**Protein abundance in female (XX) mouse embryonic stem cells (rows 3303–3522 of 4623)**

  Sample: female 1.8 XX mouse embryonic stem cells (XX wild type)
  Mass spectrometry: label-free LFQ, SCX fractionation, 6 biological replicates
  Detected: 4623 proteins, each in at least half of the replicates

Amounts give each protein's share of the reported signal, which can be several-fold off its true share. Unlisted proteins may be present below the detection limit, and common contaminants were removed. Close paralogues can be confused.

| rank | gene | accession | protein | abundance (ppm) |
| --- | --- | --- | --- | --- |
| 3303 | Eif4enif1 | Q9EST3 | Eukaryotic translation initiation factor 4E transporter | 8.4 |
| 3304 | Mastl | Q8C0P0 | Serine/threonine-protein kinase greatwall | 8.4 |
| 3305 | Atg3 | Q9CPX6 | Ubiquitin-like-conjugating enzyme ATG3 | 8.4 |
| 3306 | Znf185 | Q62394 | Zinc finger protein 185 | 8.4 |
| 3307 | Brd8 | Q8R3B7 | Bromodomain-containing protein 8 | 8.4 |
| 3308 | Arl14ep | Q8BIX3 | ARL14 effector protein | 8.4 |
| 3309 | Kifbp | Q6ZPU9 | KIF-binding protein | 8.4 |
| 3310 | Babam2 | Q8K3W0 | BRISC and BRCA1-A complex member 2 | 8.4 |
| 3311 | Ric8a | Q3TIR3 | Chaperone Ric-8A | 8.4 |
| 3312 | Utp23 | Q9CX11 | rRNA-processing protein UTP23 homolog | 8.4 |
| 3313 | Dennd10 | Q9D8N2 | DENN domain-containing protein 10 | 8.4 |
| 3314 | Mettl5 | Q8K1A0 | rRNA N(6)-adenosine-methyltransferase METTL5 | 8.4 |
| 3315 | Ccz1 | Q8C1Y8 | Vacuolar fusion protein CCZ1 homolog | 8.4 |
| 3316 | Galm | Q8K157 | Galactose mutarotase | 8.4 |
| 3317 | Mrrf | Q9D6S7 | Ribosome-recycling factor, mitochondrial | 8.4 |
| 3318 | Scaf8 | Q6DID3 | SR-related and CTD-associated factor 8 | 8.4 |
| 3319 | Ythdc1 | E9Q5K9 | YTH domain-containing protein 1 | 8.4 |
| 3320 | Phpt1 | Q9DAK9 | 14 kDa phosphohistidine phosphatase | 8.4 |
| 3321 | Mcam | Q8R2Y2 | Cell surface glycoprotein MUC18 | 8.3 |
| 3322 | Cfap20 | Q8BTU1 | Cilia- and flagella-associated protein 20 | 8.3 |
| 3323 | Slc1a4 | O35874 | Neutral amino acid transporter A | 8.3 |
| 3324 | Mob4 | Q6PEB6 | MOB-like protein phocein | 8.3 |
| 3325 | Pcca | Q91ZA3 | Propionyl-CoA carboxylase alpha chain, mitochondrial | 8.3 |
| 3326 | Cstf2t | Q8C7E9 | Cleavage stimulation factor subunit 2 tau variant | 8.3 |
| 3327 | Gosr1 | O88630 | Golgi SNAP receptor complex member 1 | 8.3 |
| 3328 | Med29 | Q9DB91 | Mediator of RNA polymerase II transcription subunit 29 | 8.3 |
| 3329 | Trappc11 | B2RXC1 | Trafficking protein particle complex subunit 11 | 8.3 |
| 3330 | Hsf1 | P38532 | Heat shock factor protein 1 | 8.3 |
| 3331 | Pip4k2c | Q91XU3 | Phosphatidylinositol 5-phosphate 4-kinase type-2 gamma | 8.3 |
| 3332 | Spdl1 | Q923A2 | Protein Spindly | 8.3 |
| 3333 | Wbp4 | Q61048 | WW domain-binding protein 4 | 8.3 |
| 3334 | Fiz1 | Q9WTJ4 | Flt3-interacting zinc finger protein 1 | 8.3 |
| 3335 | Odc1 | P00860 | Ornithine decarboxylase | 8.2 |
| 3336 | Mepce | Q8K3A9 | 7SK snRNA methylphosphate capping enzyme | 8.2 |
| 3337 | Ppil2 | Q9D787 | RING-type E3 ubiquitin-protein ligase PPIL2 | 8.2 |
| 3338 | Tprkb | Q8QZZ7 | EKC/KEOPS complex subunit Tprkb | 8.2 |
| 3339 | Oard1 | Q8R5F3 | ADP-ribose glycohydrolase OARD1 | 8.2 |
| 3340 | Ddx31 | Q6NZQ2 | ATP-dependent DNA helicase DDX31 | 8.2 |
| 3341 | Acbd6 | Q9D061 | Acyl-CoA-binding domain-containing protein 6 | 8.2 |
| 3342 | Gtf2h1 | Q9DBA9 | General transcription factor IIH subunit 1 | 8.2 |
| 3343 | Mrpl58 | Q8R035 | Large ribosomal subunit protein mL62 | 8.2 |
| 3344 | Rptor | Q8K4Q0 | Regulatory-associated protein of mTOR | 8.2 |
| 3345 | Spcs2 | Q9CYN2 | Signal peptidase complex subunit 2 | 8.2 |
| 3346 | Mrpl55 | Q9CZ83 | Large ribosomal subunit protein mL55 | 8.2 |
| 3347 | Map7d2 | A2AG50 | MAP7 domain-containing protein 2 | 8.2 |
| 3348 | Coil | Q5SU73 | Coilin | 8.2 |
| 3349 | Hexa | P29416 | Beta-hexosaminidase subunit alpha | 8.2 |
| 3350 | Cct6b | Q61390 | T-complex protein 1 subunit zeta-2 | 8.2 |
| 3351 | Nde1 | Q9CZA6 | Nuclear distribution protein nudE homolog 1 | 8.1 |
| 3352 | Dcp1a | Q91YD3 | mRNA-decapping enzyme 1A | 8.1 |
| 3353 | Rsl24d1 | Q99L28 | Probable ribosome biogenesis protein RLP24 | 8.1 |
| 3354 | Dpysl4 | O35098 | Dihydropyrimidinase-related protein 4 | 8.1 |
| 3355 | Aldh6a1 | Q9EQ20 | Methylmalonate-semialdehyde/malonate-semialdehyde dehydrogenase [acylating], mitochondrial | 8.1 |
| 3356 | Pdzd4 | Q9QY39 | PDZ domain-containing protein 4 | 8.1 |
| 3357 | Chek2 | Q9Z265 | Serine/threonine-protein kinase Chk2 | 8.1 |
| 3358 | Exoc1 | Q8R3S6 | Exocyst complex component 1 | 8 |
| 3359 | Setd2 | E9Q5F9 | Histone-lysine N-methyltransferase SETD2 | 8 |
| 3360 | Rabif | Q91X96 | Guanine nucleotide exchange factor MSS4 | 8 |
| 3361 | Cyp20a1 | Q8BKE6 | Cytochrome P450 20A1 | 8 |
| 3362 | Scyl1 | Q9EQC5 | N-terminal kinase-like protein | 8 |
| 3363 | Snapin | Q9Z266 | SNARE-associated protein Snapin | 8 |
| 3364 | Gle1 | Q8R322 | mRNA export factor GLE1 | 8 |
| 3365 | Ankzf1 | Q80UU1 | tRNA endonuclease ANKZF1 | 8 |
| 3366 | Cox7a2l | Q61387 | Cytochrome c oxidase subunit 7A2-like, mitochondrial | 8 |
| 3367 | Gaa | P70699 | Lysosomal alpha-glucosidase | 8 |
| 3368 | Q8R3Y5 | Q8R3Y5 | Uncharacterized protein C19orf47 homolog | 7.9 |
| 3369 | Dlgap4 | B1AZP2 | Disks large-associated protein 4 | 7.9 |
| 3370 | Nudt9 | Q8BVU5 | ADP-ribose pyrophosphatase, mitochondrial | 7.9 |
| 3371 | Rhot2 | Q8JZN7 | Mitochondrial Rho GTPase 2 | 7.9 |
| 3372 | Nsmce3 | Q9CPR8 | Non-structural maintenance of chromosomes element 3 homolog | 7.9 |
| 3373 | Ptgr2 | Q8VDQ1 | Prostaglandin reductase 2 | 7.9 |
| 3374 | Prkaa1 | Q5EG47 | 5'-AMP-activated protein kinase catalytic subunit alpha-1 | 7.9 |
| 3375 | Znhit3 | Q9CQK1 | Zinc finger HIT domain-containing protein 3 | 7.9 |
| 3376 | Ranbp9 | P69566 | Ran-binding protein 9 | 7.9 |
| 3377 | Ubl5 | Q9EPV8 | Ubiquitin-like protein 5 | 7.9 |
| 3378 | Add3 | Q9QYB5 | Gamma-adducin | 7.9 |
| 3379 | Ntmt1 | Q8R2U4 | N-terminal Xaa-Pro-Lys N-methyltransferase 1 | 7.9 |
| 3380 | Gns | Q8BFR4 | N-acetylglucosamine-6-sulfatase | 7.9 |
| 3381 | Q5EBG8 | Q5EBG8 | Uncharacterized protein C1orf50 homolog | 7.9 |
| 3382 | Mtfr1l | Q9CWE0 | Mitochondrial fission regulator 1-like | 7.9 |
| 3383 | H1-0 | P10922 | Histone H1.0 | 7.9 |
| 3384 | Llph | Q9D945 | Protein LLP homolog | 7.9 |
| 3385 | Nufip1 | Q9QXX8 | FMR1-interacting protein NUFIP1 | 7.9 |
| 3386 | Paox | Q8C0L6 | Peroxisomal N(1)-acetyl-spermine/spermidine oxidase | 7.9 |
| 3387 | Smn1 | P97801 | Survival motor neuron protein | 7.9 |
| 3388 | Add1 | Q9QYC0 | Alpha-adducin | 7.9 |
| 3389 | Pycr3 | Q9DCC4 | Pyrroline-5-carboxylate reductase 3 | 7.9 |
| 3390 | Gm49804 | A0A3B2W864 | Small ribosomal subunit protein eS10 | 7.9 |
| 3391 | Scyl2 | Q8CFE4 | SCY1-like protein 2 | 7.8 |
| 3392 | Mrpl10 | Q3TBW2 | Large ribosomal subunit protein uL10m | 7.8 |
| 3393 | Mettl13 | Q91YR5 | eEF1A lysine and N-terminal methyltransferase | 7.8 |
| 3394 | Slc25a20 | Q9Z2Z6 | Mitochondrial carnitine/acylcarnitine carrier protein | 7.8 |
| 3395 | Rnf138 | Q9CQE0 | E3 ubiquitin-protein ligase RNF138 | 7.8 |
| 3396 | Polr2d | Q9D7M8 | DNA-directed RNA polymerase II subunit RPB4 | 7.8 |
| 3397 | Fpgs | P48760 | Folylpolyglutamate synthase, mitochondrial | 7.8 |
| 3398 | Shc1 | P98083 | SHC-transforming protein 1 | 7.8 |
| 3399 | Znf532 | Q6NXK2 | Zinc finger protein 532 | 7.8 |
| 3400 | Fkbp6 | Q91XW8 | Inactive peptidyl-prolyl cis-trans isomerase FKBP6 | 7.8 |
| 3401 | Lrrfip2 | Q91WK0 | Leucine-rich repeat flightless-interacting protein 2 | 7.8 |
| 3402 | Tpd52l1 | O54818 | Tumor protein D53 | 7.7 |
| 3403 | Dusp16 | Q6PCP3 | Dual specificity phosphatase 16 | 7.7 |
| 3404 | Coasy | Q9DBL7 | Bifunctional coenzyme A synthase | 7.7 |
| 3405 | Rangrf | Q9JIB0 | Ran guanine nucleotide release factor | 7.7 |
| 3406 | Mdp1 | Q9D967 | Magnesium-dependent phosphatase 1 | 7.7 |
| 3407 | Mras | O08989 | Ras-related protein M-Ras | 7.7 |
| 3408 | Jam2 | Q9JI59 | Junctional adhesion molecule B | 7.7 |
| 3409 | Chmp6 | P0C0A3 | Charged multivesicular body protein 6 | 7.7 |
| 3410 | Fdxr | Q61578 | NADPH:adrenodoxin oxidoreductase, mitochondrial | 7.7 |
| 3411 | Q3TQI7 | Q3TQI7 | Splicing factor C9orf78 homolog | 7.7 |
| 3412 | Dhps | Q3TXU5 | Deoxyhypusine synthase | 7.7 |
| 3413 | Trub1 | Q8C0D0 | Pseudouridylate synthase TRUB1 | 7.6 |
| 3414 | Riox2 | Q8CD15 | Ribosomal oxygenase 2 | 7.6 |
| 3415 | Med12 | A2AGH6 | Mediator of RNA polymerase II transcription subunit 12 | 7.6 |
| 3416 | Mcl1 | P97287 | Induced myeloid leukemia cell differentiation protein Mcl-1 homolog | 7.6 |
| 3417 | Pdzd11 | Q9CZG9 | PDZ domain-containing protein 11 | 7.6 |
| 3418 | Etv5 | Q9CXC9 | ETS translocation variant 5 | 7.6 |
| 3419 | Tut4 | B2RX14 | Terminal uridylyltransferase 4 | 7.6 |
| 3420 | Prcc | Q9EQC8 | Papillary Renal Cell carcinoma (Translocation-associated) | 7.6 |
| 3421 | Tp53 | P02340 | Cellular tumor antigen p53 | 7.6 |
| 3422 | Ccdc93 | Q7TQK5 | Coiled-coil domain-containing protein 93 | 7.6 |
| 3423 | Tfap2c | Q61312 | Transcription factor AP-2 gamma | 7.6 |
| 3424 | Slc7a1 | Q09143 | High affinity cationic amino acid transporter 1 | 7.6 |
| 3425 | Hck | P08103 | Tyrosine-protein kinase HCK | 7.6 |
| 3426 | Rnf220 | Q6PDX6 | E3 ubiquitin-protein ligase Rnf220 | 7.6 |
| 3427 | Rabl6 | Q5U3K5 | Rab-like protein 6 | 7.5 |
| 3428 | RO60 | O08848 | RNA-binding protein Ro60 | 7.5 |
| 3429 | Znf296 | E9Q6W4 | Zinc finger protein 296 | 7.5 |
| 3430 | Ino80 | Q6ZPV2 | Chromatin-remodeling ATPase INO80 | 7.5 |
| 3431 | Ube3c | Q80U95 | Ubiquitin-protein ligase E3C | 7.5 |
| 3432 | Zfand6 | Q9DCH6 | AN1-type zinc finger protein 6 | 7.5 |
| 3433 | Psme2 | P97372 | Proteasome activator complex subunit 2 | 7.5 |
| 3434 | Grk2 | Q99MK8 | Beta-adrenergic receptor kinase 1 | 7.5 |
| 3435 | Mtm1 | Q9Z2C5 | Myotubularin | 7.5 |
| 3436 | Rragb/Rraga | Q6NTA4 | Ras-related GTP-binding protein B | 7.5 |
| 3437 | Eri3 | Q8C460 | ERI1 exoribonuclease 3 | 7.5 |
| 3438 | Polr3g | Q6NXY9 | DNA-directed RNA polymerase III subunit RPC7 | 7.5 |
| 3439 | Dck | P43346 | Deoxycytidine kinase | 7.5 |
| 3440 | Itgav | P43406 | Integrin alpha-V | 7.5 |
| 3441 | Knl1 | Q66JQ7 | Outer kinetochore KNL1 complex subunit KNL1 | 7.5 |
| 3442 | Uevld | Q3U1V6 | Ubiquitin-conjugating enzyme E2 variant 3 | 7.4 |
| 3443 | Zcchc3 | Q8BPK2 | Zinc finger CCHC domain-containing protein 3 | 7.4 |
| 3444 | Dab2ip | Q3UHC7 | Disabled homolog 2-interacting protein | 7.4 |
| 3445 | Gon7 | P0C8B4 | EKC/KEOPS complex subunit GON7 | 7.4 |
| 3446 | Triobp | Q99KW3 | TRIO and F-actin-binding protein | 7.4 |
| 3447 | Acot1/Acot2 | O55137 | Acyl-coenzyme A thioesterase 1 | 7.4 |
| 3448 | Calcoco2 | A2A6M5 | Calcium-binding and coiled-coil domain-containing protein 2 | 7.4 |
| 3449 | Cc2d1a | Q8K1A6 | Coiled-coil and C2 domain-containing protein 1A | 7.4 |
| 3450 | Adam17 | Q9Z0F8 | Disintegrin and metalloproteinase domain-containing protein 17 | 7.4 |
| 3451 | Rbms1 | Q91W59 | RNA-binding motif, single-stranded-interacting protein 1 | 7.4 |
| 3452 | Prcp | Q7TMR0 | Lysosomal Pro-X carboxypeptidase | 7.4 |
| 3453 | Gmpr2 | Q99L27 | GMP reductase 2 | 7.4 |
| 3454 | Plp2 | Q9R1Q7 | Proteolipid protein 2 | 7.4 |
| 3455 | Tdrd12 | Q9CWU0 | Putative ATP-dependent RNA helicase TDRD12 | 7.4 |
| 3456 | Klc1 | O88447 | Kinesin light chain 1 | 7.3 |
| 3457 | Mrps21 | P58059 | Small ribosomal subunit protein bS21m | 7.3 |
| 3458 | Galnt2 | Q6PB93 | Polypeptide N-acetylgalactosaminyltransferase 2 | 7.3 |
| 3459 | Sinhcaf | Q8C8M1 | SIN3-HDAC complex-associated factor | 7.3 |
| 3460 | Med20 | Q9R0X0 | Mediator of RNA polymerase II transcription subunit 20 | 7.3 |
| 3461 | Rimoc1 | Q8BR90 | RAB7A-interacting MON1-CCZ1 complex subunit 1 | 7.3 |
| 3462 | Dnajc10 | Q9DC23 | DnaJ homolog subfamily C member 10 | 7.3 |
| 3463 | Edrf1 | Q6GQV7 | Erythroid differentiation-related factor 1 | 7.3 |
| 3464 | Tubgcp2 | Q921G8 | Gamma-tubulin complex component 2 | 7.3 |
| 3465 | Mrps11 | Q9DCA2 | Small ribosomal subunit protein uS11m | 7.2 |
| 3466 | Naxd | Q9CZ42 | ATP-dependent (S)-NAD(P)H-hydrate dehydratase | 7.2 |
| 3467 | Rbm45 | Q8BHN5 | RNA-binding protein 45 | 7.2 |
| 3468 | Nt5dc2 | A0A2I3BR81 | 5'-nucleotidase domain containing 2 | 7.2 |
| 3469 | Trim2 | Q9ESN6 | Tripartite motif-containing protein 2 | 7.2 |
| 3470 | Zfp991 | Q8R1N3 | Predicted gene, OTTMUSG00000010657 | 7.2 |
| 3471 | Shoc2 | O88520 | Leucine-rich repeat protein SHOC-2 | 7.2 |
| 3472 | Med23 | Q80YQ2 | Mediator of RNA polymerase II transcription subunit 23 | 7.2 |
| 3473 | Akap8l | Q9R0L7 | A-kinase anchor protein 8-like | 7.2 |
| 3474 | Pms1 | Q8K119 | PMS1 homolog 1, mismatch repair system component | 7.2 |
| 3475 | Lims1 | Q99JW4 | LIM and senescent cell antigen-like-containing domain protein 1 | 7.2 |
| 3476 | Map3k7 | Q62073 | Mitogen-activated protein kinase kinase kinase 7 | 7.2 |
| 3477 | Tagln3 | Q9R1Q8 | Transgelin-3 | 7.2 |
| 3478 | Rras2 | P62071 | Ras-related protein R-Ras2 | 7.2 |
| 3479 | Cog5 | Q8C0L8 | Conserved oligomeric Golgi complex subunit 5 | 7.2 |
| 3480 | Shcbp1 | Q9Z179 | SHC SH2 domain-binding protein 1 | 7.2 |
| 3481 | Ubn2 | Q80WC1 | Ubinuclein-2 | 7.2 |
| 3482 | Terf1 | P70371 | Telomeric repeat-binding factor 1 | 7.2 |
| 3483 | Cetn2 | Q9R1K9 | Centrin-2 | 7.1 |
| 3484 | Tmsb15b1 | A2AF33 | Thymosin beta | 7.1 |
| 3485 | Toe1 | Q9D2E2 | Target of EGR1 protein 1 | 7.1 |
| 3486 | Cxxc1 | Q9CWW7 | CXXC-type zinc finger protein 1 | 7.1 |
| 3487 | Babam1 | Q3UI43 | BRISC and BRCA1-A complex member 1 | 7.1 |
| 3488 | Myo9b | Q9QY06 | Unconventional myosin-IXb | 7.1 |
| 3489 | Ermp1 | Q3UVK0 | Endoplasmic reticulum metallopeptidase 1 | 7.1 |
| 3490 | Cert1 | Q9EQG9 | Ceramide transfer protein | 7.1 |
| 3491 | Med24 | Q99K74 | Mediator of RNA polymerase II transcription subunit 24 | 7.1 |
| 3492 | Fbxw11 | Q5SRY7 | F-box/WD repeat-containing protein 11 | 7 |
| 3493 | Ftsj1 | Q8CBC7 | tRNA (cytidine(32)/guanosine(34)-2'-O)-methyltransferase | 7 |
| 3494 | Aff4 | Q9ESC8 | AF4/FMR2 family member 4 | 7 |
| 3495 | Rab21 | P35282 | Ras-related protein Rab-21 | 7 |
| 3496 | Hgh1 | Q8C3I8 | Protein HGH1 homolog | 7 |
| 3497 | Rbms2 | Q8VC70 | RNA-binding motif, single-stranded-interacting protein 2 | 7 |
| 3498 | Gphn | Q8BUV3 | Gephyrin | 7 |
| 3499 | FRRS1 | Q8K385 | Ferric-chelate reductase 1 | 7 |
| 3500 | Fth1 | P09528 | Ferritin heavy chain | 7 |
| 3501 | Map2k6 | P70236 | Dual specificity mitogen-activated protein kinase kinase 6 | 7 |
| 3502 | Ppp1r21 | Q3TDD9 | Protein phosphatase 1 regulatory subunit 21 | 7 |
| 3503 | Gabpb2 | P81069 | GA-binding protein subunit beta-2 | 7 |
| 3504 | Gigyf1 | Q99MR1 | GRB10-interacting GYF protein 1 | 7 |
| 3505 | Pkn1 | P70268 | Serine/threonine-protein kinase N1 | 7 |
| 3506 | Arhgap35 | Q91YM2 | Rho GTPase-activating protein 35 | 6.9 |
| 3507 | Pard3 | Q99NH2 | Partitioning defective 3 homolog | 6.9 |
| 3508 | Eloa | Q8CB77 | Elongin-A | 6.9 |
| 3509 | Katnb1 | Q8BG40 | Katanin p80 WD40 repeat-containing subunit B1 | 6.9 |
| 3510 | Xlr5b | A2BI50 | X-linked lymphocyte-regulated 5B | 6.9 |
| 3511 | Ddx28 | Q9CWT6 | Probable ATP-dependent RNA helicase DDX28 | 6.9 |
| 3512 | Rars2 | Q3U186 | Probable arginine--tRNA ligase, mitochondrial | 6.9 |
| 3513 | Actr5 | Q80US4 | Actin-related protein 5 | 6.9 |
| 3514 | Lrrc34 | Q9DAM1 | Leucine-rich repeat-containing protein 34 | 6.9 |
| 3515 | Phf11 | A6H5X4 | PHD finger protein 11 | 6.9 |
| 3516 | Atm | Q62388 | Serine-protein kinase ATM | 6.9 |
| 3517 | Knstrn | Q9D9Z1 | Small kinetochore-associated protein | 6.9 |
| 3518 | Ptgfrn | Q9WV91 | Prostaglandin F2 receptor negative regulator | 6.9 |
| 3519 | Ntn1 | O09118 | Netrin-1 | 6.9 |
| 3520 | Akr7a2 | Q8CG76 | Aflatoxin B1 aldehyde reductase member 2 | 6.9 |
| 3521 | Fignl1 | Q8BPY9 | Fidgetin-like protein 1 | 6.9 |
| 3522 | Scarb2 | O35114 | Lysosome membrane protein 2 | 6.8 |